## Saccharomyces cerevisiae CLU1 – Clustered mitochondria protein 1

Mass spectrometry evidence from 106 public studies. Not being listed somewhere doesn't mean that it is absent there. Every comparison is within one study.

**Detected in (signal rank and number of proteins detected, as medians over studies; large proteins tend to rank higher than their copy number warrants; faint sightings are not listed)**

meiotic cells — no. 180 of 2600 (1 study)
cultured cells — no. 300 of 2800 (94 studies, middle half 200 to 510)
colonies — no. 340 of 2500 (1 study)

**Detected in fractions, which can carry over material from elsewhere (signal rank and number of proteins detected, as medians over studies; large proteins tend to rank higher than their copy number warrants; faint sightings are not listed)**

cultured cells, crude membranes — no. 10 of 3500 (1 study)
cultured cells, heavy polysome fraction F5 — no. 32 of 680 (1 study)
cultured cells, carbonate-washed membranes — no. 77 of 2900 (1 study)
cultured cells, polysome fraction F4 — no. 55 of 810 (1 study)
cultured cells, ribosomes — no. 110 of 1900 (1 study)
cultured cells, polysome fraction F3 — no. 84 of 840 (1 study)
cultured cells, insoluble fraction — no. 170 of 3000 (2 studies, 130 to 200)
cultured cells, chromatin — no. 210 of 4300 (2 studies, 200 to 220)
cultured cells, 78,000 g pellet — no. 180 of 2800 (1 study)
cultured cells, polysome fraction F2 (disomes) — no. 120 of 920 (1 study)
cultured cells, 24,000 g pellet — no. 240 of 3400 (1 study)
cultured cells, size-exclusion fraction 5 (high molecular weight) — no. 110 of 610 (1 study)
cultured cells, size-exclusion fraction 6 (high molecular weight) — no. 120 of 580 (1 study)
cultured cells, soluble fraction — no. 260 of 2200 (4 studies, 160 to 410)
cultured cells, monosome fraction F1 — no. 180 of 1000 (1 study)
cultured cells, ER membranes, Rtn1 immunoisolation — no. 270 of 2300 (1 study)
cultured cells, ER membranes, Elo3 immunoisolation — no. 290 of 2100 (1 study)
cultured cells, 12,000 g pellet — no. 410 of 3600 (1 study)
cultured cells, cytosol — no. 450 of 2600 (1 study)
cultured cells, nucleus — no. 550 of 3400 (2 studies, 220 to 880)
cultured cells, 1,000 g pellet — no. 720 of 3900 (1 study)
cultured cells, 6,000 g pellet — no. 890 of 4000 (1 study)
cultured cells, 3,000 g pellet — no. 920 of 3900 (1 study)

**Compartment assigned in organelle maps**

cytosol — yeast cells

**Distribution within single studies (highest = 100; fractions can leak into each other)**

fractions of cultured cells: crude membranes 100, whole 51, carbonate-washed membranes 42, ER membranes, Rtn1 immunoisolation 24
fractions of cultured cells: 78,000 g pellet 100, 24,000 g pellet 53, 12,000 g pellet 29, cytosol 26, down to 6,000 g pellet 15

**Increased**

sucrose gradient fractions of formaldehyde-crosslinked cytoplasmic extracts from Saccharomyces cerevisiae BY4741 cells; 0.45 mM H2O2 (15 min) vs untreated, monosome fraction: 5.4-fold (n=4)
sucrose gradient fractions of formaldehyde-crosslinked cytoplasmic extracts from Saccharomyces cerevisiae BY4741 cells; 10 mM 3-AT (15 min) vs untreated, monosome fraction: 4.8-fold (n=4)

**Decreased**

Saccharomyces cerevisiae chemostat cultures at dilution rate 0.2 per hour; nitrogen limitation (C/N 30) vs carbon limitation: 1.4-fold (n=2)
Saccharomyces cerevisiae chemostat cultures at dilution rate 0.2 per hour; nitrogen limitation (C/N 50) vs carbon limitation: 1.8-fold (n=2)
Saccharomyces cerevisiae chemostat cultures at dilution rate 0.2 per hour; nitrogen limitation (C/N 115) vs carbon limitation: 2-fold (n=2)
Saccharomyces cerevisiae cells; Hsf1 depletion with Msn2/Msn4 deletion vs wild type, at 37 °C for 60 min: 1.5-fold (n=3)

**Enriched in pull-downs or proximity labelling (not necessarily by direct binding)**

anti-Myc pull-downs from Saccharomyces cerevisiae cells; Myc-tagged wild-type Stm1 pull-down vs control pull-down: 15-fold (n=3)
anti-Myc pull-downs from Saccharomyces cerevisiae cells; Myc-tagged N-terminal deletion Stm1 pull-down vs control pull-down: 21-fold (n=3)
anti-c-Myc pull-downs from Saccharomyces cerevisiae cells treated with cycloheximide; Stm1 pull-down vs GFP control pull-down: quantified only in Stm1 full-length (n=3)
anti-c-Myc pull-downs from Saccharomyces cerevisiae cells treated with cycloheximide; Stm1 deltaIDR pull-down vs GFP control pull-down: quantified only in Stm1 deltaIDR (n=3)

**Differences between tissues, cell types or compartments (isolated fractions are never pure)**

high-speed sedimentation fractions of cross-linked lysate of Saccharomyces cerevisiae cells expressing Myc-tagged Tpk3; pellet vs supernatant fraction, unstressed: 2.1-fold lower (n=3)
Saccharomyces cerevisiae cells expressing Elo3 bait grown in SCD complete medium; Elo3-isolated ER membranes vs whole cell lysate: 1.5-fold lower (n=3)
Saccharomyces cerevisiae cells expressing Rtn1 bait grown in SCD complete medium; Rtn1-isolated ER membranes vs whole cell lysate: 1.4-fold lower (n=3)

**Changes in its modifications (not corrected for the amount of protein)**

S1222 phosphorylation (Q03690): Saccharomyces cerevisiae wild-type cells grown in synthetic dextrose complete medium; nitrogen starvation vs exponential growth, wild type: 1.7-fold higher (n=6)
S1224 phosphorylation (Q03690): Saccharomyces cerevisiae wild-type cells grown in synthetic dextrose complete medium; nitrogen starvation vs exponential growth, wild type: 1.5-fold higher (n=6)